== Proteome of Saccharomyces cerevisiae ymr1∆ inp53∆ mutant cells released from G1 into hydroxyurea with tryptophan supplement (rows 1–488 of 3418) ==

Budding yeast cells lacking two phosphoinositide phosphatases, the myotubularin-like Ymr1 and the synaptojanin-like Inp53, were arrested in G1. They were then released into hydroxyurea in rich YPD medium supplemented with tryptophan, so that the aromatic amino acid supply was balanced. These phosphatases shape membrane trafficking, which affects how nutrient transporters reach the cell surface. Hydroxyurea inhibits ribonucleotide reductase, depletes dNTPs and stalls DNA replication.

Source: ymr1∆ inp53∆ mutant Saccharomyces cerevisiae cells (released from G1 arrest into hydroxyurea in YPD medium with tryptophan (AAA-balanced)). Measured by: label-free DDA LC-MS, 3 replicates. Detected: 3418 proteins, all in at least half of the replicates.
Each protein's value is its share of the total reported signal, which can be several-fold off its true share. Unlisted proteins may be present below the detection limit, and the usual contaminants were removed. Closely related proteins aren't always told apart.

Pyruvate decarboxylase isozyme 1 (PDC1): 4.2%; Glyceraldehyde-3-phosphate dehydrogenase 3 (TDH3): 3.6%; Enolase 2 (ENO2): 2.6%; Pyruvate kinase 1 (CDC19): 2.5%; Elongation factor 1-alpha (TEF1): 1.8%; Phosphoglycerate kinase (PGK1): 1.6%; Elongation factor 2 (EFT1): 1.5%; Heat shock protein SSA2 (SSA2): 1.3%; Fructose-bisphosphate aldolase (FBA1): 1.3%; Ribosome-associated molecular chaperone SSB1 (SSB1): 1.2%; Phosphoglycerate mutase 1 (GPM1): 1.2%; Elongation factor 3A (YEF3): 1.2%; Alcohol dehydrogenase 1 (ADH1): 1%; Large ribosomal subunit protein uL4A (RPL4A): 0.85%; ATP-dependent molecular chaperone HSC82 (HSC82): 0.78%; Magnesium-activated aldehyde dehydrogenase, cytosolic (ALD6): 0.72%; Triosephosphate isomerase (TPI1): 0.7%; Small ribosomal subunit protein eS1A (RPS1A): 0.68%; Actin (ACT1): 0.68%; Ribonucleoside-diphosphate reductase small chain 2 (RNR4): 0.66%; Small ribosomal subunit protein uS7 (RPS5): 0.59%; 5-methyltetrahydropteroyltriglutamate--homocysteine methyltransferase (MET6): 0.58%; Large ribosomal subunit protein uL3 (RPL3): 0.57%; Small ribosomal subunit protein eS4B (RPS4B): 0.56%; Transposon Ty1-NL2 Gag-Pol polyprotein (TY1B-NL2): 0.56%; Fatty acid synthase subunit beta (FAS1): 0.53%; ATP-dependent RNA helicase eIF4A (TIF1): 0.52%; Glyceraldehyde-3-phosphate dehydrogenase 2 (TDH2): 0.52%.
Small ribosomal subunit protein uS13B (RPS18B): 0.51%; Glucose-6-phosphate isomerase (PGI1): 0.5%; Small ribosomal subunit protein uS5 (RPS2): 0.49%; Small ribosomal subunit protein RACK1 (ASC1): 0.48%; Small ribosomal subunit protein uS3 (RPS3): 0.48%; Heat shock protein homolog SSE1 (SSE1): 0.47%; Peroxiredoxin AHP1 (AHP1): 0.45%; Large ribosomal subunit protein eL8A (RPL8A): 0.43%; Large ribosomal subunit protein uL10 (RPP0): 0.42%; Large ribosomal subunit protein uL30A (RPL7A): 0.42%; Ketol-acid reductoisomerase, mitochondrial (ILV5): 0.42%; Plasma membrane ATPase 1 (PMA1): 0.41%; Small ribosomal subunit protein eS6B (RPS6B): 0.41%; Small ribosomal subunit protein uS2B (RPS0B): 0.4%; V-type proton ATPase catalytic subunit A (VMA1): 0.39%; Fatty acid synthase subunit alpha (FAS2): 0.39%; Large ribosomal subunit protein eL13A (RPL13A): 0.38%; Small ribosomal subunit protein uS4A (RPS9A): 0.38%; Large ribosomal subunit protein eL31A (RPL31A): 0.38%; Hexokinase-2 (HXK2): 0.37%; Ribonucleoside-diphosphate reductase small chain 1 (RNR2): 0.36%; Adenosylhomocysteinase (SAH1): 0.36%; NADP-specific glutamate dehydrogenase 1 (GDH1): 0.36%; Protein BMH1 (BMH1): 0.36%; Glycerol-1-phosphate phosphohydrolase 1 (GPP1): 0.36%; Elongation factor 1-gamma 2 (TEF4): 0.34%; ATP-dependent 6-phosphofructokinase subunit alpha (PFK1): 0.34%; Eukaryotic translation initiation factor 5A-1 (HYP2): 0.34%.
Large ribosomal subunit protein eL21A (RPL21A): 0.33%; Small ribosomal subunit protein eS19A (RPS19A): 0.33%; 6-phosphogluconate dehydrogenase, decarboxylating 1 (GND1): 0.33%; Large ribosomal subunit protein uL16 (RPL10): 0.33%; Large ribosomal subunit protein uL18 (RPL5): 0.33%; Small ribosomal subunit protein uS8B (RPS22B): 0.33%; Cystathionine beta-synthase (CYS4): 0.33%; Large ribosomal subunit protein eL18B (RPL18B): 0.33%; Small ribosomal subunit protein uS11A (RPS14A): 0.32%; Large ribosomal subunit protein uL24B (RPL26B): 0.32%; Elongation factor 1-beta (EFB1): 0.32%; Large ribosomal subunit protein uL2B (RPL2B): 0.32%; Small ribosomal subunit protein uS9B (RPS16B): 0.32%; Flavohemoprotein (YHB1): 0.31%; Small ribosomal subunit protein eS7A (RPS7A): 0.31%; Large ribosomal subunit protein uL23 (RPL25): 0.31%; Small ribosomal subunit protein uS10 (RPS20): 0.3%; Transketolase 1 (TKL1): 0.29%; Large ribosomal subunit protein uL11B (RPL12B): 0.29%; Small ribosomal subunit protein eS12 (RPS12): 0.29%; Large ribosomal subunit protein uL22B (RPL17B): 0.28%; Large ribosomal subunit protein eL19 (RPL19B): 0.27%; Import motor subunit, mitochondrial (SSC1): 0.27%; Multifunctional protein URA2 (URA2): 0.27%; Heat shock protein 60, mitochondrial (HSP60): 0.27%; Large ribosomal subunit protein eL6B (RPL6B): 0.27%; Large ribosomal subunit protein uL15 (RPL28): 0.27%; Large ribosomal subunit protein eL32 (RPL32): 0.26%.
Large ribosomal subunit protein eL15A (RPL15A): 0.25%; Small ribosomal subunit protein uS15 (RPS13): 0.25%; Small ribosomal subunit protein eS17B (RPS17B): 0.25%; Small ribosomal subunit protein uS17B (RPS11B): 0.25%; Valine--tRNA ligase, mitochondrial (VAS1): 0.25%; Acetyl-CoA carboxylase (ACC1): 0.25%; Glutamate--tRNA ligase, cytoplasmic (GUS1): 0.24%; Suppressor protein STM1 (STM1): 0.24%; Large ribosomal subunit protein uL13A (RPL16A): 0.24%; Large ribosomal subunit protein eL36B (RPL36B): 0.24%; Mannose-1-phosphate guanyltransferase (PSA1): 0.24%; Large ribosomal subunit protein uL1B (RPL1B): 0.23%; Large ribosomal subunit protein uL6B (RPL9B): 0.23%; Asparagine synthetase [glutamine-hydrolyzing] 1 (ASN1): 0.23%; Small ribosomal subunit protein eS8B (RPS8B): 0.23%; Large ribosomal subunit protein eL20B (RPL20B): 0.23%; Ribosome-associated complex subunit SSZ1 (SSZ1): 0.23%; Large ribosomal subunit protein uL29B (RPL35B): 0.22%; Polyadenylate-binding protein, cytoplasmic and nuclear (PAB1): 0.22%; Large ribosomal subunit protein eL14B (RPL14B): 0.22%; Phosphomannomutase (SEC53): 0.22%; Acetyl-coenzyme A synthetase 2 (ACS2): 0.22%; Small ribosomal subunit protein eS24B (RPS24B): 0.22%; Endoplasmic reticulum chaperone BiP (KAR2): 0.21%; ATP-dependent 6-phosphofructokinase subunit beta (PFK2): 0.21%; Non-selective voltage-gated ion channel 1 (POR1): 0.21%; Cell division control protein 48 (CDC48): 0.21%; Peroxiredoxin TSA1 (TSA1): 0.21%.
Serine--tRNA ligase, cytoplasmic (SES1): 0.21%; Homocysteine/cysteine synthase (MET17): 0.2%; Superoxide dismutase [Cu-Zn] (SOD1): 0.2%; Enolase 1 (ENO1): 0.2%; Lysine--tRNA ligase, cytoplasmic (KRS1): 0.2%; Large ribosomal subunit protein eL33A (RPL33A): 0.2%; Protein disulfide-isomerase (PDI1): 0.2%; Inorganic pyrophosphatase (IPP1): 0.19%; Transaldolase (TAL1): 0.19%; Peptidyl-prolyl cis-trans isomerase (CPR1): 0.19%; Large ribosomal subunit protein uL5B (RPL11B): 0.19%; Translationally-controlled tumor protein homolog (TMA19): 0.19%; V-type proton ATPase subunit B (VMA2): 0.19%; Cystathionine gamma-lyase (CYS3): 0.19%; S-adenosylmethionine synthase 1 (SAM1): 0.19%; Large ribosomal subunit protein eL24A (RPL24A): 0.19%; Leucine--tRNA ligase, cytoplasmic (CDC60): 0.19%; Alanine--tRNA ligase, mitochondrial (ALA1): 0.19%; Large ribosomal subunit protein eL27A (RPL27A): 0.18%; Ubiquitin-ribosomal protein eS31 fusion protein (RPS31): 0.18%; Small ribosomal subunit protein eS21B (RPS21B): 0.18%; ATP synthase subunit beta, mitochondrial (ATP2): 0.18%; Acetolactate synthase catalytic subunit, mitochondrial (ILV2): 0.18%; Small ribosomal subunit protein eS27B (RPS27B): 0.18%; Hydroxymethylglutaryl-CoA synthase (ERG13): 0.18%; Sterol 24-C-methyltransferase ERG6 (ERG6): 0.17%; Carbamoyl phosphate synthase arginine-specific large chain (CPA2): 0.17%; Heat shock protein STI1 (STI1): 0.17%.
Glycine--tRNA ligase 1, mitochondrial (GRS1): 0.17%; Obg-like ATPase 1 (OLA1): 0.16%; Protein ZEO1 (ZEO1): 0.16%; 3-isopropylmalate dehydratase (LEU1): 0.16%; ATP synthase subunit alpha, mitochondrial (ATP1): 0.16%; Phospho-2-dehydro-3-deoxyheptonate aldolase, tyrosine-inhibited (ARO4): 0.16%; GMP synthase [glutamine-hydrolyzing] (GUA1): 0.16%; Transposon Ty2-GR1 Gag-Pol polyprotein (TY2B-GR1): 0.16%; Threonine synthase (THR4): 0.15%; Small ribosomal subunit protein uS12B (RPS23B): 0.15%; Branched-chain-amino-acid aminotransferase, mitochondrial (BAT1): 0.15%; Large ribosomal subunit protein uL14B (RPL23B): 0.15%; Homocitrate synthase, cytosolic isozyme (LYS20): 0.15%; Aspartate--tRNA ligase, cytoplasmic (DPS1): 0.15%; Large ribosomal subunit protein P2B (RPP2B): 0.15%; Large ribosomal subunit protein eL22A (RPL22A): 0.15%; GTP-binding nuclear protein GSP1/CNR1 (GSP1): 0.14%; Isoleucine--tRNA ligase, cytoplasmic (ILS1): 0.14%; Protein SCP160 (SCP160): 0.14%; Large ribosomal subunit protein eL30 (RPL30): 0.14%; Small ribosomal subunit protein uS19 (RPS15): 0.14%; Large ribosomal subunit protein uL13B (RPL16B): 0.14%; Homoserine dehydrogenase (HOM6): 0.14%; Heat shock protein SSA1 (SSA1): 0.14%; Phenylalanine--tRNA ligase alpha subunit (FRS2): 0.14%; Acid phosphatase PHO12 (PHO12): 0.14%; Asparagine--tRNA ligase, cytoplasmic (DED81): 0.13%; NADPH dehydrogenase 2 (OYE2): 0.13%.
Heat shock protein 104 (HSP104): 0.13%; Aspartate-semialdehyde dehydrogenase (HOM2): 0.13%; ATP-dependent RNA helicase DED1 (DED1): 0.13%; Adenosine kinase (ADO1): 0.13%; Nuclear segregation protein BFR1 (BFR1): 0.13%; Large ribosomal subunit protein P2A (RPP2A): 0.13%; Nucleolar protein 56 (NOP56): 0.13%; Eukaryotic translation initiation factor 3 subunit A (RPG1): 0.13%; Adenylate kinase (ADK1): 0.12%; Threonine--tRNA ligase, cytoplasmic (THS1): 0.12%; Tryptophan synthase (TRP5): 0.12%; Importin subunit beta-4 (KAP123): 0.12%; Small ribosomal subunit protein eS25A (RPS25A): 0.12%; D-2-hydroxyglutarate--pyruvate transhydrogenase DLD3 (DLD3): 0.12%; Nascent polypeptide-associated complex subunit alpha (EGD2): 0.12%; Acetyl-CoA acetyltransferase (ERG10): 0.12%; Serine hydroxymethyltransferase, mitochondrial (SHM1): 0.12%; Glutamine--fructose-6-phosphate aminotransferase [isomerizing] (GFA1): 0.11%; tRNA-aminoacylation cofactor ARC1 (ARC1): 0.11%; Serine hydroxymethyltransferase, cytosolic (SHM2): 0.11%; Thioredoxin-2 (TRX2): 0.11%; Small ribosomal subunit protein eS26A (RPS26A): 0.11%; Pentafunctional AROM polypeptide (ARO1): 0.11%; NADPH-dependent alpha-keto amide reductase (YDL124W): 0.11%; Small ribosomal subunit protein eS28A (RPS28A): 0.11%; ADP,ATP carrier protein 2 (PET9): 0.11%; V-type proton ATPase subunit E (VMA4): 0.11%; Uncharacterized protein YNL134C (YNL134C): 0.11%.
Putative proline--tRNA ligase YHR020W (YHR020W): 0.11%; ADP-ribosylation factor 1 (ARF1): 0.11%; Large ribosomal subunit protein eL34A (RPL34A): 0.11%; rRNA 2'-O-methyltransferase fibrillarin (NOP1): 0.11%; Dihydroxy-acid dehydratase, mitochondrial (ILV3): 0.11%; Low specificity L-threonine aldolase (GLY1): 0.11%; Farnesyl pyrophosphate synthase (ERG20): 0.1%; Clathrin heavy chain (CHC1): 0.1%; Ubiquitin-activating enzyme E1 1 (UBA1): 0.1%; Reticulon-like protein 1 (RTN1): 0.1%; Isocitrate dehydrogenase [NADP], mitochondrial (IDP1): 0.1%; Phenylalanine--tRNA ligase beta subunit (FRS1): 0.1%; Aconitate hydratase, mitochondrial (ACO1): 0.1%; Glucan 1,3-beta-glucosidase (BGL2): 0.099%; Arginine--tRNA ligase, cytoplasmic (YDR341C): 0.099%; Aromatic/aminoadipate aminotransferase 1 (ARO8): 0.099%; C-1-tetrahydrofolate synthase, cytoplasmic (ADE3): 0.098%; Small ribosomal subunit protein uS14B (RPS29B): 0.096%; Zuotin (ZUO1): 0.096%; Small ribosomal subunit protein eS10A (RPS10A): 0.095%; Glucose-6-phosphate 1-dehydrogenase (ZWF1): 0.095%; Vacuolar transporter chaperone complex subunit 4 (VTC4): 0.094%; FK506-binding protein 1 (FPR1): 0.093%; SRP-independent targeting protein 3 (PHO88): 0.091%; Mitochondrial protein import protein MAS5 (YDJ1): 0.09%; Fumarate reductase 1 (FRD1): 0.088%; Large ribosomal subunit protein eL38 (RPL38): 0.087%; Inosine-5'-monophosphate dehydrogenase 2 (IMD2): 0.087%.
Tyrosine--tRNA ligase, cytoplasmic (TYS1): 0.087%; NADP-dependent 3-hydroxy acid dehydrogenase (YMR226C): 0.085%; Phosphoribosylformylglycinamidine synthase (ADE6): 0.084%; Cys-Gly metallodipeptidase DUG1 (DUG1): 0.084%; Small ribosomal subunit protein eS1B (RPS1B): 0.084%; Small glutamine-rich tetratricopeptide repeat-containing protein 2 (SGT2): 0.083%; Acyl-CoA-binding protein (ACB1): 0.082%; Pyruvate carboxylase 2 (PYC2): 0.082%; Large ribosomal subunit protein eL43B (RPL43B): 0.081%; Aspartate aminotransferase, cytoplasmic (AAT2): 0.081%; Tropomyosin-1 (TPM1): 0.081%; Vacuolar transporter chaperone 3 complex subunit 3 (VTC3): 0.079%; Ribonucleoside-diphosphate reductase large chain 1 (RNR1): 0.079%; Nucleolar protein 58 (NOP58): 0.078%; Protein GVP36 (GVP36): 0.077%; Glutamine synthetase (GLN1): 0.077%; 26S proteasome regulatory subunit RPN1 (RPN1): 0.076%; Small ribosomal subunit protein eS7B (RPS7B): 0.076%; Methionine--tRNA ligase, cytoplasmic (MES1): 0.076%; Eukaryotic translation initiation factor 2 subunit gamma (GCD11): 0.075%; Large ribosomal subunit protein eL6A (RPL6A): 0.074%; Glycerol-3-phosphate dehydrogenase [NAD(+)] 1 (GPD1): 0.074%; Chorismate synthase ARO2 (ARO2): 0.074%; T-complex protein 1 subunit gamma (CCT3): 0.073%; Protein APA1 (APA1): 0.073%; ABC transporter ATP-binding protein ARB1 (ARB1): 0.073%; Eukaryotic translation initiation factor 3 subunit B (PRT1): 0.073%; 2-isopropylmalate synthase (LEU4): 0.071%.
H/ACA ribonucleoprotein complex subunit CBF5 (CBF5): 0.071%; Asparagine synthetase [glutamine-hydrolyzing] 2 (ASN2): 0.07%; [NU+] prion formation protein 1 (NEW1): 0.07%; Aminopeptidase 2, mitochondrial (APE2): 0.07%; Fimbrin (SAC6): 0.069%; eIF-2-alpha kinase activator GCN1 (GCN1): 0.069%; V-type proton ATPase subunit H (VMA13): 0.069%; Saccharopepsin (PEP4): 0.068%; ATP-dependent RNA helicase SUB2 (SUB2): 0.068%; Cofilin (COF1): 0.067%; Histidine biosynthesis trifunctional protein (HIS4): 0.067%; Spermidine synthase SPE3 (SPE3): 0.067%; Cell wall protein ECM33 (ECM33): 0.067%; Saccharopine dehydrogenase [NADP(+), L-glutamate-forming] (LYS9): 0.067%; D-3-phosphoglycerate dehydrogenase 2 (SER33): 0.067%; Eukaryotic translation initiation factor 2 subunit alpha (SUI2): 0.067%; V-type proton ATPase subunit C (VMA5): 0.066%; Multiprotein-bridging factor 1 (MBF1): 0.065%; Glucokinase-1 (GLK1): 0.064%; Eukaryotic translation initiation factor 5 (TIF5): 0.064%; Hexokinase-1 (HXK1): 0.063%; Eukaryotic translation initiation factor 3 subunit C (NIP1): 0.063%; Eukaryotic peptide chain release factor subunit 1 (SUP45): 0.062%; Clustered mitochondria protein 1 (CLU1): 0.062%; T-complex protein 1 subunit theta (CCT8): 0.061%; rRNA biogenesis protein RRP5 (RRP5): 0.061%; Dolichol-phosphate mannosyltransferase (DPM1): 0.06%; Nuclear localization sequence-binding protein (NSR1): 0.06%.
Large ribosomal subunit protein eL8B (RPL8B): 0.059%; Large ribosomal subunit protein eL42B (RPL42B): 0.059%; Pyruvate dehydrogenase E1 component subunit alpha, mitochondrial (PDA1): 0.058%; Protein transport protein SEC31 (SEC31): 0.058%; Calmodulin (CMD1): 0.058%; Bifunctional purine biosynthetic protein ADE5,7 (ADE57): 0.058%; Lanosterol 14-alpha demethylase CYP51 (ERG11): 0.058%; Single-stranded nucleic acid-binding protein (SBP1): 0.058%; Vacuolar protein sorting-associated protein 1 (VPS1): 0.058%; Eukaryotic translation initiation factor 4E (CDC33): 0.058%; 26S proteasome regulatory subunit 6A (RPT5): 0.058%; T-complex protein 1 subunit beta (CCT2): 0.057%; Glutamine--tRNA ligase (GLN4): 0.057%; 1,3-beta-glucan synthase component FKS1 (FKS1): 0.056%; DNA-directed RNA polymerase I subunit RPA190 (RPA190): 0.055%; Thioredoxin-1 (TRX1): 0.055%; Eukaryotic translation initiation factor 4B (TIF3): 0.055%; Argininosuccinate synthase (ARG1): 0.055%; ATP-dependent RNA helicase DBP2 (DBP2): 0.055%; Polyamine N-acetyltransferase 1 (PAA1): 0.055%; Eukaryotic translation initiation factor 5B (FUN12): 0.055%; Squalene synthase ERG9 (ERG9): 0.055%; Dihydrolipoyl dehydrogenase, mitochondrial (LPD1): 0.055%; Protein SIS1 (SIS1): 0.054%; Aminopeptidase Y (APE3): 0.053%; Bifunctional purine biosynthesis protein ADE16 (ADE16): 0.053%; DNA-directed RNA polymerase II subunit RPB1 (RPO21): 0.052%; Small ribosomal subunit protein uS14A (RPS29A): 0.052%.
Mitochondrial phosphate carrier protein (MIR1): 0.052%; Diphosphomevalonate decarboxylase (MVD1): 0.052%; Transcriptional modulator WTM1 (WTM1): 0.052%; Thioredoxin reductase 1 (TRR1): 0.051%; Protein PET10 (PET10): 0.051%; Protein transport protein SEC23 (SEC23): 0.051%; Phosphatidate cytidylyltransferase (CDS1): 0.051%; D-arabinose dehydrogenase [NAD(P)+] heavy chain (ARA1): 0.051%; Glycerol-3-phosphate dehydrogenase [NAD(+)] 2, mitochondrial (GPD2): 0.051%; Eukaryotic translation initiation factor 3 subunit I (TIF34): 0.05%; UTP--glucose-1-phosphate uridylyltransferase (UGP1): 0.05%; Citrate synthase, mitochondrial (CIT1): 0.05%; Adenylosuccinate synthetase (ADE12): 0.05%; ATP phosphoribosyltransferase (HIS1): 0.049%; Argininosuccinate lyase (ARG4): 0.049%; SEC14 cytosolic factor (SEC14): 0.049%; Eukaryotic translation initiation factor 2 subunit beta (SUI3): 0.049%; Phosphoglucomutase 1 (PGM1): 0.049%; CTP synthase 1 (URA7): 0.048%; Aldehyde dehydrogenase 5, mitochondrial (ALD5): 0.048%; Coatomer subunit gamma (SEC21): 0.048%; T-complex protein 1 subunit epsilon (CCT5): 0.048%; ATPase GET3 (GET3): 0.048%; Anthranilate synthase component 1 (TRP2): 0.048%; Peptidyl-prolyl cis-trans isomerase CPR6 (CPR6): 0.048%; 26S proteasome regulatory subunit 7 homolog (RPT1): 0.047%; Eukaryotic peptide chain release factor GTP-binding subunit (SUP35): 0.047%; T-complex protein 1 subunit eta (CCT7): 0.047%.
Myosin light chain 1 (MLC1): 0.047%; Adenylyl cyclase-associated protein (SRV2): 0.047%; Mannose-6-phosphate isomerase (PMI40): 0.047%; Coatomer subunit beta' (SEC27): 0.047%; Small COPII coat GTPase SAR1 (SAR1): 0.046%; Polyol phosphate phosphatase PYP1 (PYP1): 0.046%; 26S proteasome regulatory subunit RPN2 (RPN2): 0.046%; Threonine dehydratase, mitochondrial (ILV1): 0.045%; Uracil phosphoribosyltransferase (FUR1): 0.045%; Glutamate synthase [NADH] (GLT1): 0.044%; Probable proteasome subunit alpha type-7 (PRE10): 0.044%; Gamma-glutamyl phosphate reductase (PRO2): 0.044%; Actin-binding protein (ABP1): 0.044%; Deoxyhypusine synthase (DYS1): 0.043%; Deoxyhypusine hydroxylase (LIA1): 0.043%; Oxysterol-binding protein homolog 4 (KES1): 0.043%; Inosine-5'-monophosphate dehydrogenase 3 (IMD3): 0.042%; Translation initiation factor RLI1 (RLI1): 0.042%; Pyrroline-5-carboxylate reductase (PRO3): 0.042%; T-complex protein 1 subunit delta (CCT4): 0.042%; 10 kDa heat shock protein, mitochondrial (HSP10): 0.042%; Guanylate kinase (GUK1): 0.042%; Saccharopine dehydrogenase [NAD(+), L-lysine-forming] (LYS1): 0.042%; Proliferating cell nuclear antigen (POL30): 0.042%; Cytochrome b-c1 complex subunit 2, mitochondrial (QCR2): 0.042%; Coatomer subunit beta (SEC26): 0.042%; Pyruvate dehydrogenase E1 component subunit beta, mitochondrial (PDB1): 0.041%; Glyceraldehyde-3-phosphate dehydrogenase 1 (TDH1): 0.041%.
T-complex protein 1 subunit zeta (CCT6): 0.041%; Cysteine--tRNA ligase (YNL247W): 0.041%; Adenylosuccinate lyase (ADE13): 0.041%; EH domain-containing and endocytosis protein 1 (EDE1): 0.041%; Protein HMF1 (HMF1): 0.04%; Protein BMH2 (BMH2): 0.04%; Ran-specific GTPase-activating protein 1 (YRB1): 0.04%; Sphingolipid long chain base-responsive protein LSP1 (LSP1): 0.04%; Elongation factor 1-gamma 1 (CAM1): 0.04%; NADP-dependent alcohol dehydrogenase 6 (ADH6): 0.04%; Eukaryotic translation initiation factor eIF-1 (SUI1): 0.04%; Eukaryotic initiation factor 4F subunit p150 (TIF4631): 0.039%; Histidine--tRNA ligase, mitochondrial (HTS1): 0.039%; Sulfite reductase [NADPH] subunit beta (MET5): 0.039%; Mitochondrial import receptor subunit TOM70 (TOM70): 0.039%; Protein MMF1, mitochondrial (MMF1): 0.038%; Fumarate hydratase, mitochondrial (FUM1): 0.038%; Alanine/arginine aminopeptidase (AAP1): 0.038%; L-2-aminoadipate reductase (LYS2): 0.038%; Tryptophan--tRNA ligase, cytoplasmic (WRS1): 0.038%; Nucleolar pre-ribosomal-associated protein 1 (URB1): 0.038%; Vesicle-associated membrane protein-associated protein SCS2 (SCS2): 0.038%; Sphingolipid long chain base-responsive protein PIL1 (PIL1): 0.037%; Large ribosomal subunit protein P1A (RPP1A): 0.037%; DNA-directed RNA polymerase II subunit RPB2 (RPB2): 0.037%; 26S proteasome regulatory subunit 8 homolog (RPT6): 0.037%; Dihydrolipoyllysine-residue acetyltransferase component of pyruvate dehydrogenase complex, mitochondrial (LAT1): 0.037%; Tubulin beta chain (TUB2): 0.036%.
Ran GTPase-activating protein 1 (RNA1): 0.036%; V-type proton ATPase subunit a, vacuolar isoform (VPH1): 0.036%; 26S proteasome regulatory subunit RPN6 (RPN6): 0.036%; Small ribosomal subunit protein eS30B (RPS30B): 0.036%; Coatomer subunit alpha (COP1): 0.036%; Protein YOP1 (YOP1): 0.036%; Homoisocitrate dehydrogenase, mitochondrial (LYS12): 0.035%; 3,4-dihydroxy-2-butanone 4-phosphate synthase (RIB3): 0.035%; DNA-directed RNA polymerase I subunit RPA135 (RPA135): 0.035%; T-complex protein 1 subunit alpha (TCP1): 0.035%; RuvB-like protein 2 (RVB2): 0.035%; Isocitrate dehydrogenase [NAD] subunit 1, mitochondrial (IDH1): 0.035%; Vacuolar transporter chaperone complex subunit 2 (VTC2): 0.034%; 5'-3' exoribonuclease 1 (XRN1): 0.034%; Citrate/oxoglutarate carrier protein (YHM2): 0.034%; V-type proton ATPase subunit G (VMA10): 0.034%; ARS-binding factor 2, mitochondrial (ABF2): 0.034%; Isopentenyl-diphosphate delta-isomerase (IDI1): 0.034%; Orotate phosphoribosyltransferase 1 (URA5): 0.034%; 1,3-beta-glucanosyltransferase GAS1 (GAS1): 0.034%; Saccharolysin (PRD1): 0.034%; Large ribosomal subunit protein P1B (RPP1B): 0.033%; Multisite-specific tRNA:(cytosine-C(5))-methyltransferase (NCL1): 0.033%; Phosphoserine aminotransferase (SER1): 0.033%; Succinate--CoA ligase [ADP-forming] subunit alpha, mitochondrial (LSC1): 0.033%; S-adenosylmethionine synthase 2 (SAM2): 0.033%; C-22 sterol desaturase ERG5 (ERG5): 0.033%; Eukaryotic translation initiation factor 3 subunit J (HCR1): 0.033%.
Protein transport protein SEC24 (SEC24): 0.033%; NAD-dependent malic enzyme, mitochondrial (MAE1): 0.033%; Eukaryotic translation initiation factor 3 subunit G (TIF35): 0.033%; GTP-binding protein YPT1 (YPT1): 0.032%; Uncharacterized protein YMR315W (YMR315W): 0.032%; 26S proteasome regulatory subunit 4 homolog (RPT2): 0.032%; Branched-chain-amino-acid aminotransferase, cytosolic (BAT2): 0.032%; NADPH--cytochrome P450 reductase (NCP1): 0.032%; Histone H2B.2 (HTB2): 0.032%; D-3-phosphoglycerate dehydrogenase 1 (SER3): 0.032%; Exportin-1 (CRM1): 0.031%; Acetolactate synthase small subunit, mitochondrial (ILV6): 0.031%; Alpha,alpha-trehalose-phosphate synthase [UDP-forming] 56 kDa subunit (TPS1): 0.031%; Potassium-activated aldehyde dehydrogenase, mitochondrial (ALD4): 0.031%; Dihydroxyacetone kinase 1 (DAK1): 0.031%; Inorganic phosphate transporter PHO84 (PHO84): 0.031%; Isocitrate dehydrogenase [NAD] subunit 2, mitochondrial (IDH2): 0.031%; Rab GDP-dissociation inhibitor (GDI1): 0.031%; Peptidyl-prolyl cis-trans isomerase C, mitochondrial (CPR3): 0.031%; 26S proteasome regulatory subunit RPN9 (RPN9): 0.031%; Serine/arginine (SR)-type shuttling mRNA binding protein NPL3 (NPL3): 0.03%; Nucleoside diphosphate kinase (YNK1): 0.03%; Probable metalloprotease ARX1 (ARX1): 0.03%; Homoaconitase, mitochondrial (LYS4): 0.03%; Co-chaperone protein SBA1 (SBA1): 0.03%; Phosphatidylinositol-3-phosphatase SAC1 (SAC1): 0.03%; Large ribosomal subunit protein uL24A (RPL26A): 0.03%; Midasin (MDN1): 0.03%.
Large ribosomal subunit protein eL39 (RPL39): 0.03%; Protein translocation protein SEC63 (SEC63): 0.03%; Nucleolar GTP-binding protein 1 (NOG1): 0.03%; GrpE protein homolog, mitochondrial (MGE1): 0.03%; Alcohol dehydrogenase 3, mitochondrial (ADH3): 0.03%; Glutathione reductase (GLR1): 0.029%; Proteasome subunit alpha type-5 (PUP2): 0.029%; RuvB-like protein 1 (RVB1): 0.029%; NADPH-dependent aldehyde reductase ARI1 (ARI1): 0.029%; Elongation factor Tu, mitochondrial (TUF1): 0.029%; Hsp90 co-chaperone AHA1 (AHA1): 0.029%; 26S proteasome regulatory subunit RPN5 (RPN5): 0.029%; Protein PBDC1 homolog (YPL225W): 0.029%; Homocysteine S-methyltransferase 2 (SAM4): 0.029%; Aspartokinase (HOM3): 0.029%; Protoplast secreted protein 2 (PST2): 0.028%; Homoserine kinase (THR1): 0.028%; 26S proteasome regulatory subunit RPN8 (RPN8): 0.028%; 25S rRNA (cytosine(2870)-C(5))-methyltransferase (NOP2): 0.028%; Proteasome activator BLM10 (BLM10): 0.028%; Cell division control protein 3 (CDC3): 0.028%; Proteasome subunit alpha type-1 (SCL1): 0.028%; Uncharacterized protein MRP8 (MRP8): 0.028%; Succinate--CoA ligase [ADP-forming] subunit beta, mitochondrial (LSC2): 0.027%; Large ribosomal subunit protein eL37A (RPL37A): 0.027%; Nicotinate phosphoribosyltransferase (NPT1): 0.027%; Synaptobrevin homolog YKT6 (YKT6): 0.027%; Protein transport protein SEC13 (SEC13): 0.027%.
Arginase (CAR1): 0.027%; Uncharacterized protein YLR179C (YLR179C): 0.027%; ATP synthase subunit 4, mitochondrial (ATP4): 0.027%; Cytochrome b-c1 complex subunit 1, mitochondrial (COR1): 0.027%; Zinc finger chaperone ZPR1 (ZPR1): 0.026%; Ribose-phosphate pyrophosphokinase 1 (PRS1): 0.026%; Endoplasmic reticulum transmembrane helix translocase (SPF1): 0.026%; Nucleosome assembly protein (NAP1): 0.026%; ATP synthase subunit 5, mitochondrial (ATP5): 0.026%; Phospho-2-dehydro-3-deoxyheptonate aldolase, phenylalanine-inhibited (ARO3): 0.026%; Carboxypeptidase S (CPS1): 0.026%; Heat shock protein 78, mitochondrial (HSP78): 0.026%.

Glycolytic and fermentative enzymes lead the list, including pyruvate decarboxylase, glyceraldehyde-3-phosphate dehydrogenase and enolase, as expected for yeast growing on glucose. Both ribonucleotide reductase small subunits, RNR4 and RNR2, rank among the more abundant proteins, which fits their known induction by replication stress under hydroxyurea.